Title: pepA, Cytosol aminopeptidase in Escherichia coli

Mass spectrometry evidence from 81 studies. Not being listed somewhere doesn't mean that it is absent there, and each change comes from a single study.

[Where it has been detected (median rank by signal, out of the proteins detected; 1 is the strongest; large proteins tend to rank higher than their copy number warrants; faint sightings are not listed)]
- bdelloplasts (Escherichia coli with Bdellovibrio bacteriovorus) | #47 of 670 (1 study)
- cultured cells (Escherichia coli with Piromyces finnis) | #230 of 1600 (1 study)
- cultured cells (Escherichia coli with Escherichia virus T7) | #420 of 2700 (1 study)
- cultured cells | #370 of 1600 (67 studies, middle half 270 to 510)
- cultured cells (Escherichia coli with Escherichia phage hildybeyeler) | #460 of 2400 (1 study)
- biofilm | #560 of 2100 (2 studies, 360 to 750)
- adhered cells | #490 of 1000 (1 study)
- cultured cells (Escherichia coli with Eggerthella lenta) | #560 of 1300 (1 study)
- SNU-C5 cells (Homo sapiens with Escherichia coli) | #4600 of 9100 (1 study)

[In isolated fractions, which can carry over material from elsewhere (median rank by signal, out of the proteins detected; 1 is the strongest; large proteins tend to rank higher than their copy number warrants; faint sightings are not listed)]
- cultured cells, membrane vesicles, gradient fraction 2 | #20 of 760 (1 study)
- cultured cells, membrane vesicles, gradient fraction 11 | #67 of 1900 (1 study)
- cultured cells, membrane vesicles, gradient fraction 3 | #89 of 1600 (1 study)
- cultured cells, membrane vesicles, gradient fraction 10 | #120 of 1100 (1 study)
- cultured cells, soluble fraction | #200 of 2100 (1 study)
- cultured cells, ribosomes | #120 of 660 (1 study)
- cultured cells, membrane vesicles | #180 of 1500 (1 study)
- cultured cells, membranes | #190 of 1600 (2 studies)
- cultured cells, membrane vesicles, gradient fraction 8 | #240 of 2000 (1 study)
- cultured cells, Tris/SDS-soluble fraction | #150 of 650 (1 study)
- cultured cells, membrane vesicles, gradient fraction 6 | #260 of 2000 (1 study)
- cultured cells, membrane vesicles, gradient fraction 7 | #280 of 2000 (1 study)
- cultured cells, membrane vesicles, gradient fraction 5 | #280 of 2000 (1 study)
- cultured cells, membrane vesicles, gradient fraction 4 | #290 of 2000 (1 study)
- cultured cells, inclusion bodies | #260 of 1100 (1 study)
- culture medium (Escherichia phage lambda with Escherichia coli) | #340 of 1500 (1 study)
- cultured cells, soluble high molecular weight fraction | #410 of 1800 (1 study)
- cultured cells, protein aggregates | #480 of 2400 (1 study)

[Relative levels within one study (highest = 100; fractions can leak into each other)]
- fractions of cultured cells: membrane vesicles, gradient fraction 2 100, membrane vesicles, gradient fraction 3 47, membrane vesicles, gradient fraction 11 44, membrane vesicles, gradient fraction 10 28, down to membrane vesicles, gradient fraction 7 19
- fractions of cultured cells: Tris/SDS-soluble fraction 100, Tris-soluble fraction 19

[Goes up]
- periplasmic hGH production (DsbA signal peptide) vs empty vector — Escherichia coli W3110 Δrha cells carrying a rhamnose-inducible expression vector, grown in LB — 1.9x (n=3)
- periplasmic hGH production (Hbp signal peptide) vs empty vector — Escherichia coli W3110 Δrha cells carrying a rhamnose-inducible expression vector, grown in LB — 2x (n=3)
- periplasmic hGH production (OmpA signal peptide) vs empty vector — Escherichia coli W3110 Δrha cells carrying a rhamnose-inducible expression vector, grown in LB — 1.6x (n=3)
- periplasmic hGH production (PhoA signal peptide) vs empty vector — Escherichia coli W3110 Δrha cells carrying a rhamnose-inducible expression vector, grown in LB — 1.8x (n=3)
- K4M-derived strains (cnFDH) vs K4e parent (psFDH), during mevalonate production — formatotrophic engineered Escherichia coli strains carrying a mevalonate pathway plasmid, grown on formate and glucose — 1.5x (n=4)
- evolved K4Me1 vs K4e parental strain, during mevalonate production — engineered formatotrophic Escherichia coli K4 strains carrying the mevalonate pathway plasmid — 1.6x (n=4)
- evolved K4Me2 vs K4e parental strain, during mevalonate production — engineered formatotrophic Escherichia coli K4 strains carrying the mevalonate pathway plasmid — 1.6x (n=4)
- EPEC-1 infection (2 h) vs uninfected — human SNU-C5 colorectal cancer cells — 24x (n=2)
- EPEC-1 TirAA infection (2 h) vs uninfected — human SNU-C5 colorectal cancer cells — 28x (n=2)

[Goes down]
- 90 min outgrowth vs stationary phase (0 min) — Escherichia coli K-12 cells growing in LB — 8.5x (n=2)
- hfq deletion vs wild type — Escherichia coli K-12 MG1655 cells grown in Gutnick minimal medium and nitrogen-starved for 24 h — 1.4x (n=3)
- tusA deletion vs wild type — Escherichia coli BW25113 cells grown anaerobically in LB with nitrate — 1.5x (n=3)
- strain LY177 vs strain BW25113, both in glucose — Escherichia coli cells grown in M9 minimal medium — 1.9x (n=3)

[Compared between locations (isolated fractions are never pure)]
- Tris/Triton X-100-soluble fraction vs Tris-soluble fraction — Escherichia coli K-12 MG1655 cells grown in LB to early stationary phase — quantified only in Tris-soluble (n=3)
- Tris/SDS-soluble fraction vs Tris-soluble fraction — Escherichia coli K-12 MG1655 cells grown in LB to early stationary phase — 5x higher (n=3)
- outer membrane vesicles vs parent whole bacteria — Escherichia coli cultured cells — 6.2x lower (n=3)